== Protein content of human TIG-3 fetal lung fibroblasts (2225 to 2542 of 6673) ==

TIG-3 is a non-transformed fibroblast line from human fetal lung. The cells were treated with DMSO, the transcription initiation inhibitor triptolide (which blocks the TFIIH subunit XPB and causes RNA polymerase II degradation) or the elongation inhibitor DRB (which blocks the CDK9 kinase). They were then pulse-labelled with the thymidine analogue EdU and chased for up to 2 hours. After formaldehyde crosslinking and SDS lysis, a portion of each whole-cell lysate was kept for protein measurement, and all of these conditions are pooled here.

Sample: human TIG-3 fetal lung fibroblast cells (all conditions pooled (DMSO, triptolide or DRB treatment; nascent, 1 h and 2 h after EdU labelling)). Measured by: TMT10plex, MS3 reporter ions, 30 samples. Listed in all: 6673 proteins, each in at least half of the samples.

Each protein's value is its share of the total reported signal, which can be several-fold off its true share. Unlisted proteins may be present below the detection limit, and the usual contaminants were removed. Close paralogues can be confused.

Centrosomal protein of 131 kDa (CEP131): 57 ppm; Endoplasmic reticulum mannosyl-oligosaccharide 1,2-alpha-mannosidase (MAN1B1): 57 ppm; Nucleolysin TIAR (TIAL1): 57 ppm; RING-type E3 ubiquitin-protein ligase PPIL2 (PPIL2): 57 ppm; Mortality factor 4-like protein 1 (MORF4L1): 57 ppm; Transformer-2 protein homolog alpha (TRA2A): 57 ppm; Exosome complex component RRP43 (EXOSC8): 57 ppm; Ubiquitin-protein ligase E3A (UBE3A): 57 ppm; Nuclear autoantigen Sp-100 (SP100): 56 ppm.
Transcriptional repressor CTCF (CTCF): 56 ppm; Mitotic checkpoint serine/threonine-protein kinase BUB1 beta (BUB1B): 56 ppm; Rapamycin-insensitive companion of mTOR (RICTOR): 56 ppm; Eukaryotic peptide chain release factor GTP-binding subunit ERF3A (GSPT1): 56 ppm; Aflatoxin B1 aldehyde reductase member 2 (AKR7A2/AKR7L): 56 ppm; AP-2 complex subunit sigma (AP2S1): 56 ppm; DnaJ homolog subfamily B member 12 (DNAJB12): 56 ppm; Cell surface hyaluronidase CEMIP2 (CEMIP2): 56 ppm; Proteasome subunit beta type-7 (PSMB7): 56 ppm.
Malignant T-cell-amplified sequence 1 (MCTS1): 56 ppm; Tetratricopeptide repeat protein 17 (TTC17): 56 ppm; Cytosol aminopeptidase (LAP3): 56 ppm; DDB1- and CUL4-associated factor 1 (DCAF1): 56 ppm; DNA-directed RNA polymerases I, II, and III subunit RPABC1 (POLR2E): 56 ppm; SURP and G-patch domain-containing protein 1 (SUGP1): 56 ppm; Muskelin (MKLN1): 56 ppm; Vacuolar protein sorting-associated protein 41 homolog (VPS41): 55 ppm; Endoplasmic reticulum aminopeptidase 1 (ERAP1): 55 ppm.
Rho GTPase-activating protein 21 (ARHGAP21): 55 ppm; Ataxin-10 (ATXN10): 55 ppm; Vesicular integral-membrane protein VIP36 (LMAN2): 55 ppm; DNA-directed RNA polymerase II subunit RPB3 (POLR2C): 55 ppm; Mitotic deacetylase-associated SANT domain protein (MIDEAS): 55 ppm; Oxysterol-binding protein-related protein 5 (OSBPL5): 55 ppm; Zinc finger protein ZPR1 (ZPR1): 55 ppm; Striatin-4 (STRN4): 55 ppm; Translation machinery-associated protein 16 (TMA16): 55 ppm.
Replication termination factor 2 (RTF2): 55 ppm; Myosin regulatory light polypeptide 9 (MYL9): 55 ppm; Protein SCAF11 (SCAF11): 55 ppm; Brain acid soluble protein 1 (BASP1): 55 ppm; Rho GTPase-activating protein 22 (ARHGAP22): 55 ppm; Eukaryotic translation initiation factor 1 (EIF1): 55 ppm; DNA polymerase delta subunit 3 (POLD3): 55 ppm; Armadillo repeat-containing X-linked protein 2 (ARMCX2): 55 ppm; 60S ribosome subunit biogenesis protein NIP7 homolog (NIP7): 55 ppm.
Lymphokine-activated killer T-cell-originated protein kinase (PBK): 55 ppm; KH domain-containing RNA-binding protein QKI (QKI): 55 ppm; Negative elongation factor E (NELFE): 55 ppm; Cytochrome c oxidase subunit 5B, mitochondrial (COX5B): 55 ppm; Myelin expression factor 2 (MYEF2): 55 ppm; NADH dehydrogenase [ubiquinone] 1 alpha subcomplex subunit 6 (NDUFA6): 55 ppm; Histone PARylation factor 1 (HPF1): 54 ppm; Guanine nucleotide-binding protein G(s) subunit alpha isoforms short (GNAS): 54 ppm; non-specific serine/threonine protein kinase (TLK2): 54 ppm.
FH1/FH2 domain-containing protein 1 (FHOD1): 54 ppm; Heat shock protein 75 kDa, mitochondrial (TRAP1): 54 ppm; Tetratricopeptide repeat protein 27 (TTC27): 54 ppm; NADH dehydrogenase [ubiquinone] flavoprotein 1, mitochondrial (NDUFV1): 54 ppm; Coatomer subunit gamma-2 (COPG2): 54 ppm; Prolyl 3-hydroxylase 2 (P3H2): 54 ppm; Guanine nucleotide exchange factor VAV2 (VAV2): 54 ppm; D-glucuronyl C5-epimerase (GLCE): 54 ppm; Ras-related protein Rab-12 (RAB12): 54 ppm.
MOB kinase activator 1A (MOB1A/MOB1B): 54 ppm; G2/mitotic-specific cyclin-B1 (CCNB1): 54 ppm; Mediator of RNA polymerase II transcription subunit 1 (MED1): 54 ppm; UBX domain-containing protein 4 (UBXN4): 54 ppm; ATP-dependent RNA helicase DDX51 (DDX51): 54 ppm; Tripartite motif-containing protein 26 (TRIM26): 54 ppm; E3 ubiquitin-protein ligase makorin-2 (MKRN2): 54 ppm; Unhealthy ribosome biogenesis protein 2 homolog (URB2): 54 ppm; Polycystin-2 (PKD2): 54 ppm.
Dihydropyrimidinase-related protein 4 (DPYSL4): 54 ppm; Coiled-coil and C2 domain-containing protein 1B (CC2D1B): 54 ppm; MICAL-like protein 1 (MICALL1): 53 ppm; 1-phosphatidylinositol 4,5-bisphosphate phosphodiesterase beta-4 (PLCB4): 53 ppm; Protein Smaug homolog 2 (SAMD4B): 53 ppm; Peptidyl-prolyl cis-trans isomerase C (PPIC): 53 ppm; Dystroglycan 1 (DAG1): 53 ppm; Cysteine-rich protein 2 (CRIP2): 53 ppm; Methyl-CpG-binding domain protein 3 (MBD3): 53 ppm.
Nucleoporin NDC1 (NDC1): 53 ppm; Integrator complex subunit 6 (INTS6): 53 ppm; Lanosterol 14-alpha demethylase (CYP51A1): 53 ppm; Vacuolar protein sorting-associated protein 26C (VPS26C): 53 ppm; DnaJ homolog subfamily C member 2 (DNAJC2): 53 ppm; Calponin-1 (CNN1): 53 ppm; Bifunctional polynucleotide phosphatase/kinase (PNKP): 53 ppm; Nucleoredoxin (NXN): 53 ppm; Histone-lysine N-methyltransferase EHMT1 (EHMT1): 53 ppm.
GPI-anchor transamidase component PIGT (PIGT): 53 ppm; Syntenin-1 (SDCBP): 53 ppm; Arginine and glutamate-rich protein 1 (ARGLU1): 53 ppm; PR domain zinc finger protein 8 (PRDM8): 53 ppm; Transmembrane protein 131 (TMEM131): 53 ppm; Protein diaphanous homolog 2 (DIAPH2): 53 ppm; Peptidyl-prolyl cis-trans isomerase FKBP7 (FKBP7): 53 ppm; NADH dehydrogenase [ubiquinone] iron-sulfur protein 2, mitochondrial (NDUFS2): 53 ppm; Calmodulin-regulated spectrin-associated protein 1 (CAMSAP1): 53 ppm.
Coiled-coil domain-containing protein 50 (CCDC50): 53 ppm; Fos-related antigen 1 (FOSL1): 53 ppm; DnaJ homolog subfamily B member 6 (DNAJB6): 53 ppm; Ribosome quality control complex subunit TCF25 (TCF25): 53 ppm; Inositol polyphosphate 5-phosphatase OCRL (OCRL): 53 ppm; Cyclin-dependent kinase 13 (CDK13): 53 ppm; Rho family-interacting cell polarization regulator 1 (RIPOR1): 53 ppm; Probable helicase senataxin (SETX): 53 ppm; Protein SEC13 homolog (SEC13): 53 ppm.
Dynein light chain Tctex-type 1 (DYNLT1): 52 ppm; E3 ubiquitin-protein ligase TRIM32 (TRIM32): 52 ppm; Zinc finger FYVE domain-containing protein 16 (ZFYVE16): 52 ppm; Transcription initiation factor IIE subunit beta (GTF2E2): 52 ppm; Tubulin-folding cofactor B (TBCB): 52 ppm; Small acidic protein (SMAP): 52 ppm; Deoxyuridine 5'-triphosphate nucleotidohydrolase, mitochondrial (DUT): 52 ppm; Zinc finger CCCH domain-containing protein 7A (ZC3H7A): 52 ppm; Liprin-alpha-1 (PPFIA1): 52 ppm.
Histone acetyltransferase p300 (EP300): 52 ppm; Paired amphipathic helix protein Sin3b (SIN3B): 52 ppm; Serine/threonine-protein phosphatase 2A catalytic subunit alpha isoform (PPP2CA): 52 ppm; Large ribosomal subunit protein mL49 (MRPL49): 52 ppm; V-type proton ATPase subunit D (ATP6V1D): 52 ppm; Cytoskeleton-associated protein 2 (CKAP2): 52 ppm; DNA primase large subunit (PRIM2): 52 ppm; Thioredoxin domain-containing protein 9 (TXNDC9): 52 ppm; Protein TASOR 2 (TASOR2): 51 ppm.
Probable helicase with zinc finger domain (HELZ): 51 ppm; PCI domain-containing protein 2 (PCID2): 51 ppm; Protein disulfide-isomerase A5 (PDIA5): 51 ppm; Ras-related protein Rab-23 (RAB23): 51 ppm; Transient receptor potential cation channel subfamily V member 2 (TRPV2): 51 ppm; Protein PRRC1 (PRRC1): 51 ppm; Phosphatidylinositol 3-kinase catalytic subunit type 3 (PIK3C3): 51 ppm; Ras-related protein Rab-32 (RAB32): 51 ppm; Interferon-inducible double-stranded RNA-dependent protein kinase activator A (PRKRA): 51 ppm.
BMP-2-inducible protein kinase (BMP2K): 51 ppm; Hippocalcin-like protein 1 (HPCAL1/HPCA): 51 ppm; Zinc finger C3HC-type protein 1 (ZC3HC1): 51 ppm; Regulator of chromosome condensation (RCC1): 51 ppm; 10 kDa heat shock protein, mitochondrial (HSPE1-MOB4): 51 ppm; TATA-box-binding protein (TBP/TBPL2): 51 ppm; Activating signal cointegrator 1 complex subunit 1 (ASCC1): 51 ppm; Catechol O-methyltransferase (COMT): 51 ppm; Testis-specific Y-encoded-like protein 5 (TSPYL5): 51 ppm.
SWI/SNF-related matrix-associated actin-dependent regulator of chromatin subfamily D member 3 (SMARCD3): 51 ppm; 14-3-3 protein theta (YWHAQ): 51 ppm; 14-3-3 protein eta (YWHAH): 51 ppm; TGF-beta-activated kinase 1 and MAP3K7-binding protein 1 (TAB1): 51 ppm; Rho GTPase-activating protein 7 (DLC1): 51 ppm; Myomegalin (PDE4DIP): 51 ppm; Exportin-4 (XPO4): 51 ppm; Small ribosomal subunit protein mS25 (MRPS25): 51 ppm; Importin subunit alpha-5 (KPNA1): 51 ppm.
Platelet-activating factor acetylhydrolase IB subunit alpha2 (PAFAH1B2): 51 ppm; Thyroid receptor-interacting protein 6 (TRIP6): 51 ppm; IST1 homolog (IST1): 51 ppm; Alanyl-tRNA editing protein Aarsd1 (AARSD1): 51 ppm; RNA-binding motif, single-stranded-interacting protein 2 (RBMS2): 51 ppm; Germinal-center associated nuclear protein (MCM3AP): 51 ppm; Polyhomeotic-like protein 2 (PHC2): 51 ppm; Elongin-B (ELOB): 50 ppm; Rab GDP dissociation inhibitor alpha (GDI1): 50 ppm.
Collagen alpha-1(XVIII) chain (COL18A1): 50 ppm; M-phase phosphoprotein 8 (MPHOSPH8): 50 ppm; Agrin (AGRN): 50 ppm; Large ribosomal subunit protein uL3m (MRPL3): 50 ppm; Kin of IRRE-like protein 1 (KIRREL1): 50 ppm; Chromatin modification-related protein MEAF6 (MEAF6): 50 ppm; Nucleolar protein 9 (NOP9): 50 ppm; OTU domain-containing protein 4 (OTUD4): 50 ppm; Selenocysteine-specific elongation factor (EEFSEC): 50 ppm.
Peptidyl-prolyl cis-trans isomerase FKBP5 (FKBP5): 50 ppm; Collagen alpha-1(XV) chain (COL15A1): 50 ppm; Ubiquitin carboxyl-terminal hydrolase 8 (USP8): 50 ppm; WD repeat and FYVE domain-containing protein 1 (WDFY1): 50 ppm; A-kinase anchor protein 17A (AKAP17A): 50 ppm; WD repeat-containing protein 55 (WDR55): 50 ppm; Protein phosphatase methylesterase 1 (PPME1): 50 ppm; General transcription factor IIH subunit 3 (GTF2H3): 50 ppm; Citrate synthase, mitochondrial (CS): 50 ppm.
Mediator of DNA damage checkpoint protein 1 (MDC1): 50 ppm; Prostaglandin E synthase 3 (PTGES3): 50 ppm; Lon protease homolog, mitochondrial (LONP1): 50 ppm; Spermidine synthase (SRM): 50 ppm; Aladin (AAAS): 50 ppm; Methionine synthase (MTR): 50 ppm; E3 ubiquitin-protein ligase RAD18 (RAD18): 50 ppm; NFX1-type zinc finger-containing protein 1 (ZNFX1): 50 ppm; Nuclear ubiquitous casein and cyclin-dependent kinase substrate 1 (NUCKS1): 50 ppm.
Charged multivesicular body protein 4b (CHMP4B): 49 ppm; Protein argonaute-1 (AGO1): 49 ppm; BAG family molecular chaperone regulator 5 (BAG5): 49 ppm; Anaphase-promoting complex subunit 7 (ANAPC7): 49 ppm; Heat shock 70 kDa protein 14 (HSPA14): 49 ppm; Large ribosomal subunit protein mL40 (MRPL40): 49 ppm; Signal peptidase complex subunit 2 (SPCS2): 49 ppm; Focal adhesion kinase 1 (PTK2): 49 ppm; RNA-binding protein EWS (EWSR1): 49 ppm.
Melanoma inhibitory activity protein 2 (MIA2): 49 ppm; Signal transducer and activator of transcription 5B (STAT5B/STAT5A): 49 ppm; Filamin-binding LIM protein 1 (FBLIM1): 49 ppm; Syndetin (VPS50): 49 ppm; 7-dehydrocholesterol reductase (DHCR7): 49 ppm; General transcription factor 3C polypeptide 4 (GTF3C4): 49 ppm; Cytoplasmic 60S subunit biogenesis factor ZNF622 (ZNF622): 49 ppm; H/ACA ribonucleoprotein complex subunit 2 (NHP2): 49 ppm; Translation initiation factor eIF2B subunit delta (EIF2B4): 49 ppm.
Abnormal spindle-like microcephaly-associated protein (ASPM): 49 ppm; Proline-rich protein PRCC (PRCC): 49 ppm; Programmed cell death protein 5 (PDCD5): 49 ppm; Thioredoxin-dependent peroxide reductase, mitochondrial (PRDX3): 49 ppm; Small nuclear ribonucleoprotein Sm D2 (SNRPD2): 49 ppm; Protein S100-A16 (S100A16): 48 ppm; Zinc finger CCCH domain-containing protein 13 (ZC3H13): 48 ppm; PDZ domain-containing protein GIPC1 (GIPC1): 48 ppm; E3 ubiquitin-protein ligase ARIH1 (ARIH1): 48 ppm.
Anaphase-promoting complex subunit 5 (ANAPC5): 48 ppm; AT-rich interactive domain-containing protein 4B (ARID4B): 48 ppm; ADP-ribosylation factor 6 (ARF6): 48 ppm; 26S proteasome non-ATPase regulatory subunit 10 (PSMD10): 48 ppm; Small ribosomal subunit protein uS17m (MRPS17): 48 ppm; Semaphorin-7A (SEMA7A): 48 ppm; Cdc42-interacting protein 4 (TRIP10): 48 ppm; Dual specificity protein kinase TTK (TTK): 48 ppm; Contactin-associated protein 1 (CNTNAP1): 48 ppm.
Protein TASOR (TASOR): 48 ppm; Histone-lysine N-methyltransferase SMYD3 (SMYD3): 48 ppm; Fibrillin-1 (FBN1): 48 ppm; Syndecan-4 (SDC4): 48 ppm; V-type proton ATPase 116 kDa subunit a 2 (ATP6V0A2): 48 ppm; Sorting nexin-5 (SNX5): 48 ppm; Unconventional myosin-X (MYO10): 48 ppm; Mitochondrial carrier homolog 1 (MTCH1): 48 ppm; S1 RNA-binding domain-containing protein 1 (SRBD1): 48 ppm.
PIBF1 protein (PIBF1): 48 ppm; Carbonyl reductase [NADPH] 1 (CBR1): 48 ppm; Trafficking protein particle complex subunit 11 (TRAPPC11): 48 ppm; RNA binding protein fox-1 homolog 2 (RBFOX2): 48 ppm; Rho GTPase-activating protein 5 (ARHGAP5): 47 ppm; Ribosomal protein S6 kinase alpha-4 (RPS6KA4): 47 ppm; Interferon-induced protein with tetratricopeptide repeats 5 (IFIT5): 47 ppm; Abl interactor 1 (ABI1): 47 ppm; Dihydrofolate reductase (DHFR): 47 ppm.
Electrogenic aspartate/glutamate antiporter SLC25A12, mitochondrial (SLC25A12): 47 ppm; Aurora kinase A (AURKA): 47 ppm; Phospholipase DDHD1 (DDHD1): 47 ppm; Pumilio homolog 2 (PUM2): 47 ppm; Methyl-CpG-binding protein 2 (MECP2): 47 ppm; Aprataxin (APTX): 47 ppm; Phosphorylated adapter RNA export protein (PHAX): 47 ppm; Non-structural maintenance of chromosomes element 3 homolog (NSMCE3): 47 ppm; Dedicator of cytokinesis protein 11 (DOCK11): 47 ppm.
Polycomb protein EED (EED): 47 ppm; Ras-related protein Rab-5B (RAB5B): 47 ppm; Splicing factor 3A subunit 2 (SF3A2): 47 ppm; SWI/SNF-related matrix-associated actin-dependent regulator of chromatin subfamily A containing DEAD/H box 1 (SMARCAD1): 47 ppm; Cyclin-dependent kinase 4 (CDK4): 47 ppm; Glyoxylate reductase/hydroxypyruvate reductase (GRHPR): 47 ppm; Tensin-2 (TNS2): 47 ppm; Macrophage-capping protein (CAPG): 47 ppm; E3 ubiquitin-protein ligase Midline-1 (MID1): 47 ppm.
Bifunctional arginine demethylase and lysyl-hydroxylase JMJD6 (JMJD6): 47 ppm; Zinc finger and BTB domain-containing protein 11 (ZBTB11): 47 ppm; BRO1 domain-containing protein BROX (BROX): 47 ppm; Integrin alpha-3 (ITGA3): 47 ppm; NGFI-A-binding protein 2 (NAB2): 47 ppm; Neurochondrin (NCDN): 47 ppm; Bromodomain-containing protein 3 (BRD3): 47 ppm; General transcription factor 3C polypeptide 2 (GTF3C2): 47 ppm; Synergin gamma (SYNRG): 47 ppm.
Coronin-1A (CORO1A): 47 ppm; Galectin-3 (LGALS3): 47 ppm; Histone deacetylase 1 (HDAC1): 47 ppm; DNA-directed RNA polymerase I subunit RPA43 (POLR1F): 47 ppm; Four and a half LIM domains protein 3 (FHL3): 46 ppm; Centromere protein C (CENPC): 46 ppm; Helicase SRCAP (SRCAP): 46 ppm; DNA mismatch repair protein Msh3 (MSH3): 46 ppm; Transcription termination factor 2 (TTF2): 46 ppm.
Mediator of RNA polymerase II transcription subunit 4 (MED4): 46 ppm; Lysine-rich nucleolar protein 1 (KNOP1): 46 ppm; G-patch domain and KOW motifs-containing protein (GPKOW): 46 ppm; CDK5 regulatory subunit-associated protein 2 (CDK5RAP2): 46 ppm; General transcription factor IIH subunit 1 (GTF2H1): 46 ppm; Zinc finger protein 800 (ZNF800): 46 ppm; PHD finger-like domain-containing protein 5A (PHF5A): 46 ppm; Protein MEMO1 (MEMO1): 46 ppm; MICOS complex subunit MIC25 (CHCHD6): 46 ppm.
General transcription factor IIH subunit 2-like protein (GTF2H2C/GTF2H2): 46 ppm; DNA-directed RNA polymerase I subunit RPA2 (POLR1B): 46 ppm; SLAIN motif-containing protein 2 (SLAIN2): 46 ppm; Dihydropyrimidinase-related protein 1 (CRMP1): 46 ppm; Dolichol-phosphate mannosyltransferase subunit 1 (DPM1): 46 ppm; AH receptor-interacting protein (AIP): 46 ppm; BAR/IMD domain-containing adapter protein 2 (BAIAP2): 46 ppm; Centrosomal protein of 55 kDa (CEP55): 46 ppm; UBX domain-containing protein 7 (UBXN7): 45 ppm.
Cadherin-6 (CDH6): 45 ppm; small monomeric GTPase (RAB6A): 45 ppm; 3'-5' RNA helicase YTHDC2 (YTHDC2): 45 ppm; COMM domain-containing protein 4 (COMMD4): 45 ppm; General transcription and DNA repair factor IIH helicase/translocase subunit XPB (ERCC3): 45 ppm; EPM2A-interacting protein 1 (EPM2AIP1): 45 ppm; Ketosamine-3-kinase (FN3KRP): 45 ppm; Small ribosomal subunit protein mS23 (MRPS23): 45 ppm; DNA-directed RNA polymerase III subunit RPC2 (POLR3B): 45 ppm.
SUMO-activating enzyme subunit 2 (UBA2): 45 ppm; Death-associated protein kinase 3 (DAPK3): 45 ppm; Pachytene checkpoint protein 2 homolog (TRIP13): 45 ppm; Mitochondrial import receptor subunit TOM20 homolog (TOMM20): 45 ppm; Phosphatidylinositol transfer protein alpha isoform (PITPNA): 45 ppm; Ufm1-specific protease 2 (UFSP2): 45 ppm; Urokinase-type plasminogen activator (PLAU): 45 ppm; Piezo-type mechanosensitive ion channel component 1 (PIEZO1): 45 ppm; CYFIP-related Rac1 interactor B (CYRIB): 45 ppm.
Centrosomal protein of 97 kDa (CEP97): 45 ppm; Disco-interacting protein 2 homolog C (DIP2C): 45 ppm; Leucine-rich repeat and WD repeat-containing protein 1 (LRWD1): 45 ppm.